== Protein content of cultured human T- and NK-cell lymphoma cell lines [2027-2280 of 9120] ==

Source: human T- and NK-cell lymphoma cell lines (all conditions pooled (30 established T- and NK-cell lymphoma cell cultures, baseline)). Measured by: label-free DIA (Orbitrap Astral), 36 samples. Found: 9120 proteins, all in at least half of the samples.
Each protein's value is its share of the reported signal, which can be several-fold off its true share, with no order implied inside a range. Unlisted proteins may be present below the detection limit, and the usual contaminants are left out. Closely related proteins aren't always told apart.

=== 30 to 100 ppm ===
- ACADSB [P45954]
- ACE [P12821]
- ACTR10 [Q9NZ32]
- AKAP8L [Q9ULX6]
- AKT1 [P31749]
- ALDH5A1 [P51649]
- ANXA7 [P20073]
- AP1S1 [P61966]
- AP3M1 [Q9Y2T2]
- ARFGAP1 [Q8N6T3]
- ARFGAP3 [Q9NP61]
- ARHGAP45 [Q92619]
- ARHGEF17 [Q96PE2]
- ARHGEF2 [Q92974]
- ARHGEF6 [Q15052]
- ARIH1 [Q9Y4X5]
- ARPC1A [Q92747]
- ASF1B [Q9NVP2]
- ASH2L [Q9UBL3]
- ASMTL [O95671]
- ATL2 [Q8NHH9]
- ATL3 [Q6DD88]
- ATP6V1H [Q9UI12]
- ATXN2 [Q99700]
- AUH [Q13825]
- BABAM1 [Q9NWV8]
- BBC3 [Q9BXH1]
- BRK1 [Q8WUW1]
- BROX [Q5VW32]
- CAMK2D [Q13557]
- CASP8 [Q14790]
- CCDC93 [Q567U6]
- CCS [O14618]
- CD2BP2 [O95400]
- CD47 [Q08722]
- CD74 [P04233]
- CDK13 [Q14004]
- CENPC [Q03188]
- CFDP1 [Q9UEE9]
- CHID1 [Q9BWS9]
- CHTF18 [Q8WVB6]
- CIAO2A [Q9H5X1]
- CLIP1 [P30622]
- CNOT3 [O75175]
- CNPY3 [Q9BT09]
- COA6 [Q5JTJ3]
- CORO1C [Q9ULV4]
- COX6B1 [P14854]
- CPSF1 [Q10570]
- CRYBG1 [Q9Y4K1]
- CSTF3 [Q12996]
- CTDP1 [Q9Y5B0]
- CUL4B [Q13620]
- CUSTOS [Q96C57]
- CXorf38 [Q8TB03]
- CYRIA [Q9H0Q0]
- DAD1 [P61803]
- DBR1 [Q9UK59]
- DDX41 [Q9UJV9]
- DEF6 [Q9H4E7]
- DERA [Q9Y315]
- DHX29 [Q7Z478]
- DNAH5 [Q8TE73]
- DNAH7 [Q8WXX0]
- DNAJB6 [O75190]
- DNAJC3 [Q13217]
- DNPH1 [O43598]
- DPH5 [Q9H2P9]
- DTD1 [Q8TEA8]
- DUS3L [Q96G46]
- DUSP12 [Q9UNI6]
- DYNC1LI2 [O43237]
- ECHDC1 [Q9NTX5]
- EEFSEC [P57772]
- EFL1 [Q7Z2Z2]
- EHD4 [Q9H223]
- EIF2D [P41214]
- EIF4EBP1 [Q13541]
- EVL [Q9UI08]
- FASTKD2 [Q9NYY8]
- FBXO22 [Q8NEZ5]
- FHOD1 [Q9Y613]
- FIP1L1 [Q6UN15]
- FKBP15 [Q5T1M5]
- FMR1 [Q06787]
- FOXK1 [P85037]
- GABARAPL1 [Q9H0R8]
- GALE [Q14376]
- GALNT2 [Q10471]
- GBF1 [Q92538]
- GEMIN4 [P57678]
- GM2A [P17900]
- GMDS [O60547]
- GMPR2 [Q9P2T1]
- GNAI3 [P08754]
- GNPDA1 [P46926]
- GPHN [Q9NQX3]
- GPN1 [Q9HCN4]
- GSK3B [P49841]
- GSS [P48637]
- GTF2F2 [P13984]
- GTF2IRD2 [Q86UP8]
- GTF3C4 [Q9UKN8]
- GZMB [P10144]
- H3-7 [Q5TEC6]
- HELLS [Q9NRZ9]
- HEXA [P06865]
- HEXIM1 [O94992]
- HIBADH [P31937]
- HM13 [Q8TCT9]
- HMGN5 [P82970]
- HSPA13 [P48723]
- ICAM1 [P05362]
- IFT27 [Q9BW83]
- ILK [Q13418]
- INTS13 [Q9NVM9]
- IRF3 [Q14653]
- ISCU [Q9H1K1]
- KIF15 [Q9NS87]
- LARP4 [Q71RC2]
- LDOC1 [O95751]
- LIG3 [P49916]
- LIMA1 [Q9UHB6]
- LMNB1 [P20700]
- LSM8 [O95777]
- LSP1 [P33241]
- LYRM7 [Q5U5X0]
- MACROH2A1 [O75367]
- MAGED2 [Q9UNF1]
- MAML2 [Q8IZL2]
- MAP4K4 [O95819]
- MARF1 [Q9Y4F3]
- MED13L [Q71F56]
- METTL1 [Q9UBP6]
- METTL13 [Q8N6R0]
- METTL3 [Q86U44]
- MIPEP [Q99797]
- MLKL [Q8NB16]
- MRE11 [P49959]
- MRPL18 [Q9H0U6]
- MRPL20 [Q9BYC9]
- MRRF [Q96E11]
- MTPAP [Q9NVV4]
- MVD [P53602]
- NAA25 [Q14CX7]
- NCAPG2 [Q86XI2]
- NEK7 [Q8TDX7]
- NELFE [P18615]
- NME7 [Q9Y5B8]
- NOL10 [Q9BSC4]
- NOL7 [Q9UMY1]
- NQO1 [P15559]
- OSBPL1A [Q9BXW6]
- PAF1 [Q8N7H5]
- PATL1 [Q86TB9]
- PDCD4 [Q53EL6]
- PDE6D [O43924]
- PGK2 [P07205]
- PGRMC1 [O00264]
- PHB2 [Q99623]
- PHF6 [Q8IWS0]
- PIK3R4 [Q99570]
- PM20D2 [Q8IYS1]
- PNISR [Q8TF01]
- POLD3 [Q15054]
- POP1 [Q99575]
- PPIE [Q9UNP9]
- PPP2R1B [P30154]
- PPP2R5C [Q13362]
- PPP2R5E [Q16537]
- PPWD1 [Q96BP3]
- PRKRA [O75569]
- PRP4K [Q13523]
- PRPSAP1 [Q14558]
- PTPN2 [P17706]
- PUS7 [Q96PZ0]
- QNG1 [Q5T6V5]
- RAB18 [Q9NP72]
- RAB35 [Q15286]
- RAB3D [O95716]
- RAB8A [P61006]
- RABGAP1L [Q5R372]
- RABL6 [Q3YEC7]
- RASAL3 [Q86YV0]
- RBM26 [Q5T8P6]
- RBM45 [Q8IUH3]
- RCC1 [P18754]
- RHEB [Q15382]
- RNASEH2B [Q5TBB1]
- RNASEH2C [Q8TDP1]
- ROCK2 [O75116]
- RPAP3 [Q9H6T3]
- RPP30 [P78346]
- RRBP1 [Q9P2E9]
- RRP1 [P56182]
- RTF2 [Q9BY42]
- RWDD4 [Q6NW29]
- S100A10 [P60903]
- SAAL1 [Q96ER3]
- SACM1L [Q9NTJ5]
- SAP30BP [Q9UHR5]
- SDAD1 [Q9NVU7]
- SEC24B [O95487]
- SERPINH1 [P50454]
- SH3BP1 [Q9Y3L3]
- SH3GLB1 [Q9Y371]
- SLBP [Q14493]
- SLC29A1 [Q99808]
- SLC4A1AP [Q9BWU0]
- SMARCC2 [Q8TAQ2]
- SNRPB [P14678]
- SNRPD3 [P62318]
- SNX12 [Q9UMY4]
- SPAG9 [O60271]
- SPTLC1 [O15269]
- SQOR [Q9Y6N5]
- SRPK2 [P78362]
- SRSF10 [O75494]
- SSNA1 [O43805]
- SSU72 [Q9NP77]
- STAG2 [Q8N3U4]
- STT3A [P46977]
- SUPT6H [Q7KZ85]
- TAOK3 [Q9H2K8]
- TAP1 [Q03518]
- TBK1 [Q9UHD2]
- TBL1X [O60907]
- TELO2 [Q9Y4R8]
- TKFC [Q3LXA3]
- TLE4 [Q04727]
- TM9SF4 [Q92544]
- TMA16 [Q96EY4]
- TMEM33 [P57088]
- TPM2 [P07951]
- TPMT [P51580]
- TRAPPC1 [Q9Y5R8]
- TRAPPC4 [Q9Y296]
- TSR1 [Q2NL82]
- TST [Q16762]
- TXLNG [Q9NUQ3]
- UBE2D1 [P51668]
- UBFD1 [O14562]
- ULK1 [O75385]
- UROD [P06132]
- USP4 [Q13107]
- USP8 [P40818]
- UTP20 [O75691]
- WBP2 [Q969T9]
- WNK1 [Q9H4A3]
- XPO4 [Q9C0E2]
- XRCC4 [Q13426]
- YTHDF3 [Q7Z739]
- ZC3HC1 [Q86WB0]
- ZCCHC8 [Q6NZY4]